Title: mut-7 (Exonuclease mut-7), Caenorhabditis elegans [P34607]

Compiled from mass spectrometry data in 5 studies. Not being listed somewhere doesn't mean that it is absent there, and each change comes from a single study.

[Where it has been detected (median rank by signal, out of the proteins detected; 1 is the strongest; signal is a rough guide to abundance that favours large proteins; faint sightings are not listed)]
  whole animal  no. 2600 of 5200 (2 studies, 2300 to 2900)
  young adult  no. 3300 of 5200 (2 studies, 3300 to 3400)

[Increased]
  single whole adult Caenorhabditis elegans worms | adult day 10 vs adult day 1 | quantified only in Day 10 (n=10)
  single whole adult Caenorhabditis elegans worms | adult day 10 vs adult day 5 | quantified only in Day 10 (n=10)